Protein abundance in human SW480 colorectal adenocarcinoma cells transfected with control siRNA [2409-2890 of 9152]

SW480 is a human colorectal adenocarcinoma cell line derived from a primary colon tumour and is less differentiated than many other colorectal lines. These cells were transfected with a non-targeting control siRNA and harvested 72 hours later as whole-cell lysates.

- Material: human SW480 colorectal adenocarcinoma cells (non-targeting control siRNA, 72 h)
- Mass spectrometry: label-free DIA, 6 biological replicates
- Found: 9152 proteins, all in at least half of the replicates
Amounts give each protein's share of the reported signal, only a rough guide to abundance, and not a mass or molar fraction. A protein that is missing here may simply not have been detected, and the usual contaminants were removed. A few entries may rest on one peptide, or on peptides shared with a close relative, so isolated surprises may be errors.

rank	symbol	share (ppm)
2409	SCAMP3	76
2410	NSUN5	76
2411	KDM1A	76
2412	CHMP1B	76
2413	STK4	76
2414	PRRC2A	76
2415	CBX4	76
2416	HDHD5	76
2417	ABR	76
2418	DCTD	76
2419	LPCAT3	75
2420	FLAD1	75
2421	SF3B5	75
2422	HSD17B11	75
2423	PUM1	75
2424	AFAP1L2	75
2425	UBE2V2	75
2426	TTK	75
2427	ITPKA	75
2428	HERC2	75
2429	NHS	75
2430	PPIG	75
2431	TMEM205	75
2432	HMBS	75
2433	USP24	75
2434	NIPSNAP1	75
2435	PNKP	75
2436	RHOT2	75
2437	NDUFB7	75
2438	FAHD1	75
2439	PRIM2	75
2440	PREB	74
2441	DTD1	74
2442	CLPTM1L	74
2443	MAPK3	74
2444	MALT1	74
2445	CDC73	74
2446	ARHGEF7	74
2447	UPP1	74
2448	MRPS15	74
2449	POLR1G	74
2450	RELA	74
2451	TRPV2	74
2452	UBTF	74
2453	BAG1	74
2454	NUDT4B	74
2455	SEC63	74
2456	EXOC2	74
2457	RCN2	74
2458	ABHD10	74
2459	PATL1	74
2460	CCNYL1	74
2461	TRMT6	74
2462	PPP3CA	73
2463	PSMD10	73
2464	PSG1	73
2465	CC2D1A	73
2466	ITGA2	73
2467	CHMP2A	73
2468	ADAM10	73
2469	SEH1L	73
2470	MRPL14	73
2471	FTO	73
2472	SARG	73
2473	PURA	73
2474	UBAP2	73
2475	NELFB	73
2476	TSTD2	73
2477	THOC6	73
2478	VPS16	73
2479	ACSL5	73
2480	MTDH	73
2481	LZTFL1	73
2482	NUBP2	73
2483	GOLGA4	73
2484	L1RE1	73
2485	CARMIL2	73
2486	LRRC20	73
2487	PPIL4	73
2488	CCDC54	73
2489	MAPK14	73
2490	CDC27	72
2491	EPS8L3	72
2492	NAT9	72
2493	OXA1L	72
2494	UTP6	72
2495	CNOT10	72
2496	CDC23	72
2497	ATP2B4	72
2498	KTN1	72
2499	PDS5B	72
2500	ARMC10	72
2501	PPL	72
2502	LARS2	72
2503	MAP2K1	72
2504	ZMYM2	72
2505	JMJD6	72
2506	MON1A	72
2507	INSR	72
2508	SARS2	72
2509	FUCA1	72
2510	POLR2L	72
2511	BAX	72
2512	TACO1	71
2513	TMX2	71
2514	TPMT	71
2515	TRA2A	71
2516	SMN1	71
2517	MCMBP	71
2518	MRPL20	71
2519	KPNA1	71
2520	ARHGAP45	71
2521	VAMP8	71
2522	NOL10	71
2523	PLEKHG3	71
2524	URB2	71
2525	SEC16A	71
2526	NHLRC2	71
2527	SHPK	71
2528	AGTPBP1	71
2529	TP53RK	71
2530	MYO1B	71
2531	DNAJC19	71
2532	ATP6V1G2	71
2533	SLX9	71
2534	PPP4C	71
2535	WASF2	71
2536	CXorf38	71
2537	PRPF3	71
2538	POLR2E	71
2539	RNF213	70
2540	STAT5A	70
2541	DNASE2	70
2542	CYBRD1	70
2543	CEP290	70
2544	POLDIP3	70
2545	AP3S1	70
2546	POLR2G	70
2547	AIFM2	70
2548	LSM14B	70
2549	EPS15	70
2550	NCSTN	70
2551	MAVS	70
2552	NUMB	70
2553	THG1L	70
2554	CLPP	70
2555	GNL2	70
2556	NDUFA12	70
2557	VTA1	70
2558	CSMD1	70
2559	MRPL4	70
2560	PDXDC1	70
2561	HID1	70
2562	PDLIM2	70
2563	SUN1	70
2564	MAPKAPK2	70
2565	PNPO	70
2566	PUM3	70
2567	IGF2R	70
2568	CEMIP2	69
2569	MRPL21	69
2570	ABI1	69
2571	ZDHHC20	69
2572	SLC25A19	69
2573	SORT1	69
2574	SH2B1	69
2575	GTF3C5	69
2576	ZNF622	69
2577	UNC119B	69
2578	CDK5	69
2579	EED	69
2580	NDUFAF7	69
2581	AGK	69
2582	INPP5K	69
2583	UBE2A	69
2584	CHAMP1	69
2585	DYNLT1	69
2586	CARMIL1	69
2587	MAN2A1	69
2588	YIPF3	69
2589	TMED2	69
2590	UBXN1	69
2591	TMED4	69
2592	ACOT8	69
2593	TSEN34	69
2594	SHKBP1	69
2595	ME2	69
2596	ATAD1	69
2597	TOM1L2	69
2598	ATXN2	69
2599	PFKFB2	69
2600	TYMS	68
2601	ACOT13	68
2602	CDC16	68
2603	CCDC134	68
2604	NRM	68
2605	RBM33	68
2606	CD2BP2	68
2607	PREPL	68
2608	DCBLD2	68
2609	GATD1	68
2610	NTPCR	68
2611	GM2A	68
2612	PHF2	68
2613	MORF4L2	68
2614	PAF1	68
2615	AARSD1	68
2616	VMP1	68
2617	CSNK2A2	68
2618	HELLS	68
2619	KYAT3	68
2620	LLGL2	68
2621	SMPD4	68
2622	ANKHD1	68
2623	EPB41L3	68
2624	NACC1	68
2625	MOV10	68
2626	PDIA5	68
2627	LUC7L3	68
2628	MRPL50	68
2629	CARM1	67
2630	CDK12	67
2631	OSBPL9	67
2632	INTS2	67
2633	MTCH1	67
2634	ARHGEF11	67
2635	SCFD1	67
2636	ARMCX3	67
2637	RIOX1	67
2638	NOP14	67
2639	INF2	67
2640	CDCP1	67
2641	PDCD2L	67
2642	SYAP1	67
2643	NOL9	67
2644	SPAG5	67
2645	HIGD1A	67
2646	TCAF1	67
2647	ARGLU1	67
2648	LMAN2L	67
2649	UBL4A	67
2650	DNAJC3	67
2651	CPPED1	67
2652	EIPR1	67
2653	MRRF	67
2654	AMPD2	67
2655	PRCP	66
2656	ADA	66
2657	ADD1	66
2658	GOPC	66
2659	EPPK1	66
2660	BBX	66
2661	MAP7D2	66
2662	ARRB1	66
2663	GLG1	66
2664	CADM4	66
2665	NELFE	66
2666	SPATS2L	66
2667	PTS	66
2668	CAB39L	66
2669	MIPEP	66
2670	TTC9C	66
2671	ABCC4	66
2672	OTUD5	66
2673	CPD	66
2674	HIP1R	66
2675	IWS1	66
2676	CCDC47	66
2677	PACS1	66
2678	CASK	66
2679	POLA2	66
2680	HTATSF1	66
2681	CDK9	65
2682	PRKCI	65
2683	SPC24	65
2684	VIL1	65
2685	MRPL16	65
2686	UBE3A	65
2687	XPNPEP1	65
2688	KDM1B	65
2689	LAMTOR3	65
2690	SLC25A20	65
2691	ATP6AP1	65
2692	ESRP1	65
2693	CEBPZ	65
2694	CMTR1	65
2695	DCUN1D1	65
2696	SETD7	65
2697	SLC25A22	65
2698	CUL5	65
2699	IPO9	65
2700	KNSTRN	65
2701	MDK	65
2702	SNX27	65
2703	LANCL2	65
2704	MLST8	65
2705	HIRA	65
2706	SEC61G	65
2707	ASB6	65
2708	SLTM	65
2709	FIP1L1	65
2710	TBCD	65
2711	PARN	65
2712	SUMF2	65
2713	GHDC	65
2714	COPS7B	65
2715	SCAF4	65
2716	ICAM2	65
2717	UBXN6	65
2718	RAB8B	65
2719	MTMR2	64
2720	PCID2	64
2721	ALDH5A1	64
2722	DCAF13	64
2723	ECI2	64
2724	DNAAF10	64
2725	S100A3	64
2726	FAF1	64
2727	CASP6	64
2728	POLR1B	64
2729	VPS18	64
2730	SRGAP2	64
2731	UBE2O	64
2732	RBM27	64
2733	WRNIP1	64
2734	EML2	64
2735	EVPL	64
2736	COMMD4	64
2737	ADPRS	64
2738	MRPL43	64
2739	TNS4	64
2740	MED12	64
2741	URB1	64
2742	ISY1	64
2743	SMARCE1	64
2744	VPS26B	64
2745	GPAA1	64
2746	AAMP	64
2747	ADPGK	64
2748	MRPL37	64
2749	MCAT	64
2750	ITPK1	64
2751	IGF1R	64
2752	TRAPPC12	64
2753	GFUS	64
2754	MRPL53	64
2755	CEP192	64
2756	DPP9	64
2757	SKIC8	64
2758	GMNN	64
2759	NOC3L	64
2760	HSPA12A	64
2761	SEC24B	64
2762	DDX10	64
2763	RPS6KA3	64
2764	SEPTIN6	64
2765	RHOB	64
2766	SLC25A12	64
2767	UBE4A	64
2768	REXO4	64
2769	GNS	64
2770	BMS1	64
2771	MRPL47	63
2772	NDUFAF3	63
2773	RRAGD	63
2774	BROX	63
2775	GSTZ1	63
2776	AUP1	63
2777	NENF	63
2778	ZFR	63
2779	HSDL1	63
2780	CCDC93	63
2781	BRD2	63
2782	LRRC42	63
2783	LSM12	63
2784	LSM1	63
2785	OCRL	63
2786	MARCKS	63
2787	SBF1	63
2788	SHPRH	63
2789	COA4	63
2790	NUDCD3	63
2791	RAP2A	63
2792	WNK1	63
2793	EXOSC10	63
2794	MRPS25	63
2795	PBRM1	63
2796	POLR1E	63
2797	AAAS	63
2798	SPTLC1	63
2799	PRF1	63
2800	TIMM17B	62
2801	NDUFAF4	62
2802	LCLAT1	62
2803	NUDT4	62
2804	CCDC6	62
2805	RAB8A	62
2806	YME1L1	62
2807	UQCC2	62
2808	MTHFS	62
2809	ASL	62
2810	LMBR1	62
2811	RPAP2	62
2812	FAM3C	62
2813	SAA1	62
2814	MEAK7	62
2815	PRKCE	62
2816	TGIF1	62
2817	CHCHD6	62
2818	LIN37	62
2819	TNPO2	62
2820	DHFR	62
2821	ALDH6A1	62
2822	INCENP	62
2823	MSMO1	62
2824	USP8	62
2825	TBC1D9B	62
2826	TKFC	61
2827	STK39	61
2828	GPN1	61
2829	CRNKL1	61
2830	SMAP	61
2831	ATP6V0A1	61
2832	EIF4E2	61
2833	PRC1	61
2834	BRD4	61
2835	GAA	61
2836	MRPS33	61
2837	SNX6	61
2838	ATRIP	61
2839	CHMP5	61
2840	SEC14L2	61
2841	MFSD10	61
2842	SQOR	61
2843	STAMBP	61
2844	SPECC1L	61
2845	NDC80	61
2846	HLA-B	61
2847	PPP2R5E	61
2848	MPRIP	61
2849	CSK	61
2850	MYO18A	61
2851	MAPK13	61
2852	EXOSC1	61
2853	POFUT1	61
2854	WDR82	61
2855	ACAP2	61
2856	EXOC1	60
2857	ZRANB2	60
2858	NECTIN2	60
2859	CBX1	60
2860	VPS13A	60
2861	OSTC	60
2862	CWF19L1	60
2863	QSOX2	60
2864	GYS1	60
2865	APOO	60
2866	MTA1	60
2867	P4HA1	60
2868	RAP1A	60
2869	BCAR1	60
2870	AGPAT2	60
2871	TMEM87B	60
2872	SRA1	60
2873	CCZ1B/CCZ1	60
2874	EIF2B2	60
2875	PIK3C2A	60
2876	EXOC8	60
2877	L1CAM	60
2878	RBM28	60
2879	MLH1	60
2880	AURKAIP1	60
2881	PRPF31	60
2882	EXOC7	60
2883	TIMM23	60
2884	NEO1	60
2885	SLC38A10	60
2886	PDE6D	60
2887	VPS53	60
2888	BIRC6	60
2889	GALK2	60
2890	GTF3C1	60